GABPB1 (GA-binding protein subunit beta-1), Homo sapiens [Q06547]

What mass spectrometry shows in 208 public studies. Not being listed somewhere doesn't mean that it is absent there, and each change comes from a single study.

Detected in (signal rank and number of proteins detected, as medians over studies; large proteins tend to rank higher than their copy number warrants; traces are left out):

- telencephalic organoids | #1600 of 5900 (1 study)
- SEM cells | #2000 of 8100 (1 study)
- SK-N-BE(2) cells | #2200 of 7600 (1 study)
- T2 cells | #1900 of 4700 (1 study)
- neutrophils | #1900 of 5000 (1 study)
- CD34+ hematopoietic stem/progenitor cells | #2400 of 7000 (1 study)
- LM3 cells | #2100 of 5300 (1 study)
- SCaBER cells | #2200 of 5400 (1 study)
- MOLT-4 cells | #2300 of 6100 (1 study)
- MAST109 cells | #2900 of 8700 (1 study)
- Mast97 cells | #2900 of 8700 (1 study)
- KCNR cells | #3000 of 8700 (1 study)
- T-ALL cells | #2800 of 7500 (1 study)
- Burkitt lymphoma tumor | #2200 of 4900 (1 study)
- IMR-90 cells | #2800 of 7500 (1 study)
- lymphoma cell lines | #3100 of 9100 (1 study)
- BeWo b30 cells | #1900 of 3400 (1 study)
- AMO-1 cells | #2400 of 5300 (1 study)
- SET-2 cells | #2600 of 5900 (1 study)
- iPSC-derived cardiomyocytes | #3200 of 8600 (2 studies, 1200 to 5200)
- neurons | #2600 of 5800 (1 study)
- double-positive cells | #2600 of 5800 (1 study)
- Panc 10.05 cells | #2600 of 5500 (1 study)
- ME-1 cells | #2700 of 5800 (1 study)
- embryoid bodies | #3000 of 7200 (1 study)
- MEG-01 cells | #3100 of 7400 (1 study)
- BT-474 cells | #3200 of 8000 (2 studies, 460 to 6000)
- CD4+ CAR-T cells | #2600 of 5100 (1 study)
- neural progenitor cells | #3100 of 7300 (3 studies, 2800 to 3500)
- peripheral blood mononuclear cells | #2900 of 6300 (2 studies, 2700 to 3200)
- RS4;11 cells | #2800 of 5800 (1 study)
- HPAC cells | #3000 of 6100 (1 study)
- mammary epithelial and breast cancer cell lines | #2500 of 4300 (1 study)
- CHME3 cells | #2300 of 3800 (1 study)
- Jurkat cells | #3200 of 6800 (9 studies, middle half 2600 to 3400)
- thymus | #2100 of 3100 (1 study)
- HaCaT cells (Homo sapiens with Human alphaherpesvirus 1) | #2900 of 5800 (1 study)
- HT-1080 cells | #3100 of 6400 (2 studies, 2700 to 3500)
- KG-1a cells | #3000 of 6000 (1 study)
- Ewing sarcoma cells | #3300 of 7300 (1 study)
- HEL92.1.7 cells | #3000 of 5800 (1 study)
- KARPAS-45 cells | #2300 of 3400 (1 study)
- LPS141 cells | #3600 of 8200 (1 study)
- PEER cells | #2300 of 3400 (1 study)
- neural stem cells | #3700 of 8400 (2 studies, 2900 to 4500)
- UT-7 cells | #3100 of 5900 (1 study)
- CCRF-CEM cells | #2500 of 3600 (1 study)
- MFM223 and MDA-MB-231 cells | #3400 of 6900 (1 study)
- KG-1 cells | #3200 of 6000 (1 study)
- tonsil | #2900 of 5000 (1 study)
- DAOY cells | #3500 of 7000 (1 study)
- NB4 cells | #3200 of 6000 (1 study)
- MM.1S cells | #3400 of 6400 (4 studies, 2700 to 4200)
- MM6 cells | #3200 of 5900 (1 study)
- SK-MEL-147 cells | #3800 of 8000 (1 study)
- Mono-Mac-6 cells | #3300 of 6000 (1 study)
- EOL-1 cells | #3300 of 5900 (1 study)
- Kasumi-1 cells | #3100 of 5000 (2 studies, 2800 to 3400)
- THP-1 cells | #3500 of 6200 (4 studies, 3100 to 3900)
- U937 cells | #3400 of 5800 (3 studies, 2800 to 3500)
- OCI-AML2 cells | #3400 of 6100 (1 study)
- SH-SY5Y cells | #4000 of 8100 (8 studies, middle half 3000 to 4600)
- iPSC-derived cardiac cells | #3700 of 6800 (1 study)
- PLB-985 cells | #3500 of 5900 (1 study)
- melanoma cells | #3900 of 7400 (1 study)
- pancreatic neuroendocrine neoplasm | #3800 of 7000 (1 study)
- lung | #4500 of 9800 (2 studies, 3400 to 5500)
- AML cells | #3500 of 6000 (1 study)
- SKM-1 cells | #3500 of 6000 (1 study)
- TIG-3 cells | #3700 of 6700 (1 study)
- articular chondrocytes | #3900 of 7200 (1 study)
- K562 cells | #3800 of 7000 (8 studies, middle half 2900 to 4200)
- MV4-11 cells | #3800 of 6700 (2 studies, 3600 to 3900)
- HMy2.C1R cells | #4100 of 7700 (1 study)
- PANC-1 cells | #4100 of 7800 (3 studies, 3900 to 5200)
- MCF-7 cells | #4100 of 7800 (7 studies, 1300 to 5400)
- ML-2 cells | #3600 of 5800 (1 study)
- mesenchymal stem cells | #3700 of 6300 (1 study)
- HCT116 cells | #4000 of 7400 (9 studies, middle half 3700 to 5200)
- SD-1 cells | #3600 of 5700 (1 study)
- induced pluripotent stem cells | #4200 of 7900 (4 studies, 3700 to 4300)
- H460 cells | #3900 of 6500 (1 study)
- HL-60 cells | #3600 of 5500 (2 studies, 3200 to 3900)
- iPSC-derived neuronal cells | #4200 of 7600 (1 study)
- A431 cells | #4300 of 7900 (1 study)
- SNU-C5 cells (Homo sapiens with Escherichia coli) | #4600 of 9100 (1 study)
- PL-21 cells | #3700 of 5700 (1 study)
- SNU-C5 cells | #4300 of 8000 (1 study)
- OCI-AML5 cells | #3700 of 5900 (1 study)
- NCI-H1975 cells | #4400 of 7900 (1 study)
- BLM cells | #4300 of 7700 (1 study)
- BT-20 cells | #4400 of 8100 (1 study)
- HEL cells | #3600 of 5500 (1 study)
- mobilized peripheral blood CD34+ cells | #4500 of 8300 (1 study)
- KBM-7 cells | #4300 of 7500 (1 study)
- cerebral organoids | #3900 of 6100 (1 study)
- embryonic stem cells | #4700 of 9000 (3 studies, 1900 to 5100)
- A549 cells | #4500 of 8000 (7 studies, 3500 to 5800)
- RKO cells | #4300 of 7300 (3 studies, 3500 to 4600)
- NCI-H2030 cells | #4500 of 7900 (1 study)
- HEK293T cells | #3800 of 5800 (7 studies, 2100 to 4900)
- EBC-1 cells | #4300 of 7100 (1 study)
- liver spheroids | #3900 of 5900 (1 study)
- Ramos cells | #4100 of 6600 (1 study)
- U1 cells (Homo sapiens with Human immunodeficiency virus 1) | #4100 of 6400 (1 study)
- HEK293 Flp-In cells | #4700 of 8400 (1 study)
- SW620 cells | #4200 of 6800 (3 studies, 3700 to 4300)
- VCaP cells | #4300 of 7100 (1 study)
- SK-MEL-2 cells | #4600 of 8000 (1 study)
- SW480 cells | #4600 of 7900 (3 studies, 3900 to 4700)
- OCI-AML3 cells | #4000 of 6000 (1 study)
- LNCaP AI cells | #4300 of 6700 (1 study)
- RC-K8 cells | #4600 of 7800 (1 study)
- iPSC-derived myoblasts | #3900 of 5700 (1 study)
- aortic endothelial cells | #4900 of 8600 (1 study)
- HEK293 cells | #4600 of 7700 (9 studies, middle half 3600 to 5100)
- hESC-derived organoids | #4500 of 7200 (1 study)
- ARPE-19 cells | #4800 of 8300 (1 study)
- KM12SM cells | #4300 of 6700 (1 study)
- cancer cell lines | #4500 of 7300 (1 study)
- SIG-M5 cells | #4000 of 5800 (1 study)
- A375 cells | #4200 of 6200 (3 studies, 3700 to 5000)
- A549 cells (Homo sapiens with Influenza A virus) | #5000 of 8800 (2 studies, 4300 to 5600)
- HepG2 cells | #4600 of 7600 (4 studies, 2000 to 5700)
- foreskin fibroblasts | #4600 of 7200 (1 study)
- HUVEC | #5100 of 8900 (2 studies, 4700 to 5400)
- ovarian tumor | #4600 of 7300 (1 study)
- HaCaT cells | #5000 of 8400 (3 studies, 3000 to 5300)
- brain endothelial cells | #5000 of 8500 (1 study)
- iPSC-derived astrocytes (Homo sapiens with JC polyomavirus) | #4800 of 7600 (1 study)
- synovial membrane | #4600 of 7000 (1 study)
- umbilical vein endothelial cells | #4400 of 6500 (1 study)
- HAP1 cells | #4700 of 7400 (4 studies, 3500 to 5700)
- MDA-MB-231 cells | #4500 of 6600 (5 studies, 2500 to 5700)
- MDA-MB-468 cells | #5200 of 8800 (2 studies, 4600 to 5900)
- HFFF2 cells (Homo sapiens with Human betaherpesvirus 5) | #4600 of 6800 (1 study)
- mammary xenograft tumor (Homo sapiens with Mus musculus) | #5100 of 8100 (1 study)
- HT-29 cells | #5100 of 8300 (2 studies, 3500 to 6700)
- NB1 cells | #5200 of 8300 (2 studies, 3800 to 6500)
- Hep3B2.1-7 cells | #4600 of 6600 (1 study)
- PC-3 cells | #5200 of 8300 (2 studies, 4700 to 5700)
- HFFF-TERT fibroblasts (Homo sapiens with Human betaherpesvirus 5) | #5000 of 7800 (1 study)
- NCI-H1568 cells | #4800 of 7200 (1 study)
- trophectoderm-like cells | #5300 of 8600 (1 study)
- MOLM-13 cells | #5000 of 7600 (2 studies, 3800 to 6200)
- iPSC-derived retinal pigment epithelium | #5000 of 7600 (1 study)
- 1321N1 cells | #6000 of 11000 (1 study)
- leukemic stem/progenitor cells | #5100 of 7800 (1 study)
- kidney endothelial cells | #5400 of 8500 (1 study)
- lung endothelial cells | #5400 of 8500 (1 study)
- Flp-In T-REx 293 cells | #5300 of 8300 (1 study)
- SK-MEL-28 cells | #6100 of 11000 (1 study)
- U2OS cells | #5000 of 7400 (3 studies, 3900 to 6400)
- A-498 cells | #5000 of 7400 (1 study)
- LNCaP cells | #5600 of 8800 (1 study)
- NCI-H660 cells | #5800 of 9500 (1 study)
- Flp-In 293 cells | #5200 of 7700 (1 study)
- endothelial colony forming cells | #5500 of 8300 (1 study)
- NALM-6 cells | #5400 of 8100 (1 study)
- LS1034 cells | #5400 of 7900 (1 study)
- T-REx-293 cells | #5800 of 8900 (1 study)
- PSN1 cells | #5800 of 8900 (1 study)
- KYSE-270 cells | #5600 of 8300 (1 study)
- liver endothelial cells | #5700 of 8400 (1 study)
- SW1463 cells | #5800 of 8600 (1 study)
- iPSC-derived neural cells | #5700 of 8300 (1 study)
- LS180 cells | #6800 of 11000 (1 study)
- Huh7 cells | #6800 of 11000 (1 study)

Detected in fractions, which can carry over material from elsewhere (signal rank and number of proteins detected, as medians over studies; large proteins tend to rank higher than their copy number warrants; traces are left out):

- HL-60 cells, nucleus | #540 of 1900 (1 study)
- IMR-90 cells, soluble fraction | #1800 of 7100 (1 study)

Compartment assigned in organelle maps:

- nucleus | NCI-H1568 cells, NCI-H1975 cells, NCI-H2009 cells, NCI-H727 cells
- cytosol (UniProt gives nucleus) | A549 cells

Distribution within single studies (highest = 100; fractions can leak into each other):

- haematopoietic and lymphoid cancer cell lines 100, urinary tract cancer cells 68, bone cancer cell lines 60, large intestine cancer cell lines 58, down to pleura cancer cell lines 35
- HCC1599 cells 100, HCC1937 cells 75, SUM185PE cells 72, MDA-MB-453 cells 72, down to BT-549 cells 52
- embryoid bodies 100, induced pluripotent stem cells 68, foreskin fibroblasts 49
- SET-2 cells 100, ME-1 cells 94, RS4;11 cells 81, KG-1a cells 73, down to SIG-M5 cells 33
- Panc 10.05 cells 100, HPAC cells 82, PANC-1 cells 38, SW1990 cells 18, down to AsPC-1 cells 2

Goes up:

- HIV-1 and SARS-CoV-2 co-infection vs mock [primary human brain astrocytes cultured from healthy cortical tissue]: 1.4× (n=3)
- Torin vs DMSO [cultured human cells (FamC set)]: 1.4× (n=4)
- embryoid bodies vs iPSCs [embryoid bodies differentiated from human hi12 iPSCs vs human hi12 induced pluripotent stem cells]: 1.4× (n=3)
- orthochromatic stage vs polychromatophilic stage [FACS-sorted erythroid cells from in vitro differentiation of human CD34+ hematopoietic stem and progenitor cells]: 1.8× (n=4)
- erdafitinib-resistant vs parental [human JMSU1 bladder cancer cells]: 2.1× (n=3)
- long-term estrogen-deprived (LTED) cells in their own estrogen-free medium vs parental cells in normal medium [human MCF7 breast cancer cells]: 2.6× (n=3)
- long-term estrogen deprivation vs parental regular medium [human MCF7 breast cancer cells]: 5.2× (n=3)
- hydroxychloroquine vs water control [human MIA PaCa-2 pancreatic cancer cells]: quantified only in HCQ (n=3)
- Semliki Forest virus infection vs mock [human THP-1 cells]: 1.9× (n=4)

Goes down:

- 6 Gy irradiation (48 h) vs untreated, in PBRM1 knockout cells [human 1BR3-hTERT immortalized fibroblasts]: 1.7× (n=2)
- EBV infection (2 days) vs uninfected [primary B cells isolated from human peripheral blood and cultured]: 1.5× (n=3)
- EBV infection (4 days) vs uninfected [primary B cells isolated from human peripheral blood and cultured]: 2.3× (n=3)
- EBV infection (7 days) vs uninfected [primary B cells isolated from human peripheral blood and cultured]: 2.1× (n=3)
- EBV infection (14 days) vs uninfected [primary B cells isolated from human peripheral blood and cultured]: 2.6× (n=3)
- EBV infection (28 days) vs uninfected [primary B cells isolated from human peripheral blood and cultured]: 2.2× (n=3)
- Torin2 (24 h) vs DMSO [human HMC3 microglial cells]: 1.7× (n=3)
- replicative senescent vs proliferative [NP-40-soluble fraction of human IMR90 lung fibroblasts]: 1.5× (n=4)
- replicative senescent vs proliferative, both ATP-supplemented [NP-40-soluble fraction of human IMR90 lung fibroblasts]: 1.8× (n=4)
- replicative senescent vs proliferative [total lysate of human IMR90 lung fibroblasts]: 1.7× (n=4)
- Inflachromene (5 days) vs untreated [proliferative early-passage human IMR90 lung fibroblasts]: 2× (n=3)
- serum starvation (0.01% FBS, 1 day) vs complete medium [proliferative early-passage human IMR90 lung fibroblasts]: 1.7× (n=3)
- replicative senescence vs proliferative cells [human IMR90 lung fibroblasts]: 1.6× (n=4)
- day 14 of neuronal induction vs undifferentiated iPSCs [human iPSC-derived cells carrying doxycycline-inducible NGN2, cultured feeder-free]: 1.6× (n=3)
- day 60 vs day 5 of maturation, wild type [human iPSC-derived cardiomyocytes]: 3.1× (n=3)
- day 60 vs day 5 of maturation, cTnC D65A mutant [human iPSC-derived cardiomyocytes]: 2.7× (n=3)
- day 10 of neuronal differentiation vs undifferentiated iPSCs [human KOLF2.1J iPSCs differentiated into neurons in culture]: 1.5× (n=5)
- day 14 of neuronal differentiation vs undifferentiated iPSCs [human KOLF2.1J iPSCs differentiated into neurons in culture]: 2.3× (n=5)
- day 21 of neuronal differentiation vs undifferentiated iPSCs [human KOLF2.1J iPSCs differentiated into neurons in culture]: 2.2× (n=5)
- day 7 of differentiation vs day 0 iPSCs [human Ff-I01 iPSCs differentiated into hepatocyte-like cells in 2D culture]: 1.8× (n=3)
- day 11 of differentiation vs day 0 iPSCs [human Ff-I01 iPSCs differentiated into hepatocyte-like cells in 2D culture]: 2× (n=3)
- day 13 of differentiation vs day 0 iPSCs [human Ff-I01 iPSCs differentiated into hepatocyte-like cells in 2D culture]: 2.6× (n=3)
- day 17 of differentiation vs day 0 iPSCs [human Ff-I01 iPSCs differentiated into hepatocyte-like cells in 2D culture]: 4.7× (n=2)
- day 21 of differentiation vs day 0 iPSCs [human Ff-I01 iPSCs differentiated into hepatocyte-like cells in 2D culture]: 3.1× (n=3)
- MALAT1 knockdown vs negative control [human LM3 hepatocellular carcinoma cells]: 1.7× (n=3)
- palbociclib (7 days) vs DMSO, in serum-containing medium [human MDA-MB-231 breast cancer cells]: 3.1× (n=2)
- palbociclib (7 days) vs DMSO, serum-free medium for the last 24 h [human MDA-MB-231 breast cancer cells]: 2.7× (n=3)
- day 59 duct-like organoids vs day 13 pancreatic progenitors [pancreatic cells differentiated in vitro from human embryonic stem cell line HUES8]: 1.3× (n=3)
- palbociclib 6 days vs 2 days [human RPE1 cells arrested in G1 with palbociclib]: 1.4× (n=3)
- palbociclib alone (enlarged) vs palbociclib plus Torin1 for 6 days [human RPE1 cells arrested in G1 with palbociclib]: 1.6× (n=3)
- enlarged cells vs contact-inhibited cells, both in palbociclib for 6 days [human RPE1 cells arrested in G1 with palbociclib]: 1.4× (n=3)
- retinoic acid in 10% FBS for 6 days vs undifferentiated [human SH-SY5Y neuroblastoma cells]: 3.2× (n=3)
- retinoic acid then retinoic acid plus TPA in 10% FBS for 6 days vs undifferentiated [human SH-SY5Y neuroblastoma cells]: 2.3× (n=3)
- H2O2 (60 min) vs untreated [chromatin fraction of human U2OS cells]: quantified only in untreated (n=4)
- reconditioning with whole blood vs decellularized [tissue-engineered human veins]: 1.5× (n=15)

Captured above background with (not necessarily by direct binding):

- IQGAP3 promoter region 1 DNA pull-down vs control pull-down [biotinylated DNA pull-downs from nuclear extracts of human glioblastoma stem cells]: quantified only in promoter region 1 (n=2)
- IQGAP3 promoter region 2 DNA pull-down vs control pull-down [biotinylated DNA pull-downs from nuclear extracts of human glioblastoma stem cells]: quantified only in promoter region 2 (n=2)
- GlcNAz labeling vs no GlcNAz [GlcNAz click-chemistry pull-downs from human HEK293T cells]: 5.7× (n=3)
- BirA*-PHF21A pull-down vs BirA*-NLS [streptavidin pull-downs from human HEK293T cells transiently expressing BirA* fusion proteins]: 12× (n=3)
- C/EBPα p42-BirA vs BirA alone [neutravidin pull-downs of biotinylated proteins from human NB4 cells expressing BirA ligase]: 4.5× (n=8)
- C/EBPα p30-BirA vs BirA alone [neutravidin pull-downs of biotinylated proteins from human NB4 cells expressing BirA ligase]: 3.5× (n=4)

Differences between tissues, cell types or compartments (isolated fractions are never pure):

- foreskin fibroblasts vs HS980 embryonic stem cells [Homo sapiens]: 1.5× lower (n=3)
- microsomes vs cell lysate [human HEK293T cells expressing cleavable epitope-tagged SEC61b]: 1.7× lower (n=3)
- HT-29 cells vs iPSCs [Homo sapiens]: 1.5× lower (n=3)
- nucleus vs cytosol [human neural stem cells]: 1.6× higher (n=4)
- hSYN1::dTomato+ neurons vs SOX2::EGFP+ progenitors at day 60 [Homo sapiens]: 1.4× lower (n=3)
- RKO cells vs iPSCs [Homo sapiens]: 1.6× lower (n=3)

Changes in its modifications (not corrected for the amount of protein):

- K135 acetylation (Q06547): HDAC3 knockout with catalytically inactive HDAC3 vs wild type [human HAP1 cells]: 1.3× lower (n=3)